== Pseudomonas aeruginosa moaB1 (Molybdenum cofactor biosynthesis protein B) ==

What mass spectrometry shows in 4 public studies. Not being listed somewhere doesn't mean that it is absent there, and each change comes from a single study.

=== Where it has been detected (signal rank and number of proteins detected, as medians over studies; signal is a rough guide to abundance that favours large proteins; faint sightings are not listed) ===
- pellicle biofilm | #830 of 1800 (1 study)
- cultured cells (Pseudomonas aeruginosa with Pseudomonas phage WCHPA-P1) | #2100 of 3400 (1 study)

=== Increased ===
- Pseudomonas aeruginosa cultured in LB medium to early stationary phase | oxaborole-resistant mutant 5 vs wild type | 2.3x (n=4)
- Pseudomonas aeruginosa cultured in LB medium to early stationary phase | oxaborole-resistant mutant 10 vs wild type | 3.5x (n=4)
- Pseudomonas aeruginosa cultured in LB medium to early stationary phase | oxaborole-resistant mutant 11 vs wild type | 4.7x (n=4)

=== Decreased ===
- Pseudomonas aeruginosa UCBPP-PA14 cells in MOPS minimal medium | nutrient-replete growth vs 48 h nitrogen starvation | 9.1x (n=4)